Probable nitronate monooxygenase (SAOUHSC_00855) in Staphylococcus aureus

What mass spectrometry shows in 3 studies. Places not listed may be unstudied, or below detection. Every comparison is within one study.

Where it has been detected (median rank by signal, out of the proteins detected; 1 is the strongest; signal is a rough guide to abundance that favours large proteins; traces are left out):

cultured cells — rank 960 of 1600 (2 studies, 750 to 1200)

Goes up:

ciprofloxacin-resistant Staphylococcus aureus (strain NCTC 8325 background); A549 cell infection environment vs TSB medium: quantified only in Cip-R A549 (n=3)
ciprofloxacin-sensitive Staphylococcus aureus (strain NCTC 8325 background); A549 cell infection environment vs TSB medium: 5.4-fold (n=3)

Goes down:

Staphylococcus aureus NCTC8325 cultures in Mueller-Hinton broth; stationary phase vs exponential phase: 7-fold (n=4)